**Mus musculus Taf3 (Transcription initiation factor TFIID subunit 3) [Q5HZG4]**

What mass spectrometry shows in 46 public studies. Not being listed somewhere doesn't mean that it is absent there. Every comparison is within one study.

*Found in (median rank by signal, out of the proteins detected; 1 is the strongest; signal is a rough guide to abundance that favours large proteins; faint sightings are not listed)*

- Th17 cells; rank 2600 of 6000 (1 study)
- RAW264.7 cells; rank 1800 of 2800 (1 study)
- kidney; rank 4000 of 11000 (1 study)
- liver; rank 3600 of 8600 (3 studies, 1900 to 4000)
- blood myeloid cells; rank 3200 of 6000 (1 study)
- microglia; rank 3600 of 7200 (2 studies, 3000 to 4200)
- spinal cord macrophages; rank 4200 of 8400 (1 study)
- MH22a cells; rank 3700 of 6300 (1 study)
- Neuro-2a cells; rank 4100 of 7200 (2 studies, 3400 to 4800)
- hepatoma cells; rank 4500 of 8600 (1 study)
- CD8 T cells; rank 4300 of 7400 (2 studies, 4100 to 4400)
- round spermatids; rank 4300 of 7000 (1 study)
- spermatocytes; rank 4300 of 7000 (1 study)
- posterior presomitic mesoderm; rank 4600 of 7800 (1 study)
- ML-1 cells; rank 4400 of 7100 (1 study)
- forebrain; rank 4600 of 7600 (1 study)
- CD4+ T cells; rank 4600 of 7200 (2 studies, 4600 to 4700)
- somites; rank 4800 of 7800 (1 study)
- anterior presomitic mesoderm; rank 4900 of 7800 (1 study)
- glomeruli; rank 5500 of 9700 (1 study)
- embryonic stem cells; rank 4800 of 7200 (3 studies, 3700 to 5500)
- Hepa 1-6 cells; rank 5000 of 7800 (1 study)
- spleen; rank 5200 of 8100 (3 studies, 2600 to 5700)
- colon epithelial cells; rank 5100 of 7700 (1 study)
- MIN6 cells; rank 5300 of 8300 (1 study)
- thymus; rank 5300 of 8000 (1 study)
- testis; rank 5900 of 8600 (1 study)
- lung; rank 6200 of 9400 (2 studies, 5800 to 6600)
- brain; rank 6800 of 11000 (1 study)

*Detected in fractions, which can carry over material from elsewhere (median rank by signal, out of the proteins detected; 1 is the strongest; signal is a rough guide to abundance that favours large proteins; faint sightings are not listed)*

- embryonic stem cells, chromatin; rank 2300 of 7900 (1 study)

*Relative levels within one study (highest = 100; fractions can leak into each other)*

- liver 100, kidney 87, brain 25
- fractions of neural stem cells: nucleus 100, whole 14, cytosol 12

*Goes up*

- intestinal epithelial cells isolated from the colon of mice | wild-type Citrobacter rodentium infection vs uninfected | 1.3× (n=2)

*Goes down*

- primary B cells from mouse lymph nodes, activated in culture | LPS + IL-4 stimulation vs naive | 6.5× (n=3)
- B cells purified from lymph nodes of adult C57BL/6 mice | anti-CD40 (40 h) vs naive | 2.5× (n=3)
- B cells purified from lymph nodes of adult C57BL/6 mice | anti-CD40 + IL-4 (40 h) vs naive | 1.8× (n=3)
- B cells purified from lymph nodes of adult C57BL/6 mice | anti-IgM (40 h) vs naive | 6.5× (n=3)
- B cells purified from lymph nodes of adult C57BL/6 mice | anti-IgM + anti-CD40 (40 h) vs naive | 5.9× (n=3); this study has 2 more such comparisons
- membrane fraction of bone marrow cells from INR leukemic mice co-cultured with bone marrow endothelial cells | Compound 27 Elovl1 inhibitor (7 days) vs vehicle | 1.6× (n=3)
- CD8+ T cells from wild-type mice | CD3/CD28 stimulation for 48 h vs not stimulated, Foxk1 knockout | 1.7× (n=4)
- TRF2ts Trf2-/-;p53-/- mouse embryonic fibroblasts | LB100 vs control shRNA without drug, both after 3 h telomere uncapping at 37 °C | 1.6× (n=3)

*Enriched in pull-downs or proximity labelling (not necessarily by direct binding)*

- streptavidin pull-downs of nuclear lysates from mouse embryonic stem cells expressing BASU-tagged constructs | CBX7 reader-BASU pull-down vs nuclear BASU alone | 3.3× (n=4)
- streptavidin pull-downs of nuclear lysates from mouse embryonic stem cells expressing BASU-tagged constructs | CBX7-TAF3 dual reader-BASU pull-down vs nuclear BASU alone | 41× (n=4)
- streptavidin pull-downs of nuclear lysates from mouse embryonic stem cells expressing BASU-tagged constructs | TAF3 reader-BASU pull-down vs nuclear BASU alone | 120× (n=4)
- anti-mAID pull-downs from nuclear extracts of mouse embryonic stem cells with endogenous BRD2-mAID-V5 | BRD2 (anti-mAID) pull-down vs IgG control | quantified only in BRD2 pull-down (n=3)

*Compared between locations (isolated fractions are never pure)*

- Mus musculus | kidney vs brain | 3.4× higher (n=2)
- Mus musculus | liver vs brain | 3.9× higher (n=2)
- mouse neural stem cells | nucleus vs whole cell input | 7× higher (n=4)
- mouse neural stem cells | nucleus vs cytosol | 7.8× higher (n=4)

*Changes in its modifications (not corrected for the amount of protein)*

- S229 phosphorylation (Q5HZG4): mouse Ba/F3 pro-B cells expressing JAK2 | JAK2 V617F vs wild-type JAK2, both untreated | 1.8× lower (n=4)
- S229 phosphorylation (Q5HZG4): ULK1/ULK2 double knockout mouse embryonic fibroblasts | HBSS starvation (1 h) vs fed DMEM, in ULK1-re-expressing cells | 1.9× lower (n=5)
- S297 and/or S301 phosphorylation (Q5HZG4): mouse 3T3-L1 adipocytes differentiated in culture | dexamethasone vs untreated, both unstimulated | 1.8× higher (n=4)
- S669 phosphorylation (Q5HZG4): ULK1/ULK2 double knockout mouse embryonic fibroblasts | HBSS starvation (1 h) vs fed DMEM, in ULK1-re-expressing cells | 1.7× lower (n=5)
- T224 phosphorylation (Q5HZG4): mouse Ba/F3 pro-B cells expressing JAK2 | JAK2 V617F vs wild-type JAK2, both untreated | 1.8× lower (n=4)
- T224 phosphorylation (Q5HZG4): ULK1/ULK2 double knockout mouse embryonic fibroblasts | HBSS starvation (1 h) vs fed DMEM, in ULK1-re-expressing cells | 1.7× higher (n=5)
- T333 phosphorylation (Q5HZG4): mouse 3T3-L1 adipocytes differentiated in culture | dexamethasone vs untreated, both insulin-stimulated | 1.9× higher (n=4)
- T333 phosphorylation (Q5HZG4): mouse 3T3-L1 adipocytes differentiated in culture | dexamethasone vs untreated, both unstimulated | 2.2× higher (n=4)
- T333 phosphorylation (Q5HZG4): mouse Ba/F3 pro-B cells expressing JAK2 | EPO vs untreated, wild-type JAK2 | 2.2× higher (n=4)
- T333 phosphorylation (Q5HZG4): mouse Ba/F3 pro-B cells expressing JAK2 V617F | Ybx1 shRNA knockdown vs non-targeting shRNA | 4.1× lower (n=4)
- T339 phosphorylation (Q5HZG4): mouse Ba/F3 pro-B cells expressing JAK2 V617F | Ybx1 shRNA knockdown vs non-targeting shRNA | 7.7× higher (n=4)
- T365 phosphorylation (Q5HZG4): ULK1/ULK2 double knockout mouse embryonic fibroblasts | HBSS starvation (1 h) vs fed DMEM, in ULK1-re-expressing cells | 1.6× higher (n=5)
- T365 phosphorylation (Q5HZG4): mouse embryonic stem cells grown in SILAC medium | etoposide (0.5 µM, 4 h) vs untreated | 1.9× lower (n=2)
- T797 phosphorylation (Q5HZG4): mouse Ba/F3 cells expressing FLT3-ITD with the insertion in the juxtamembrane domain | quizartinib (24 h) vs untreated | 1.7× higher (n=4)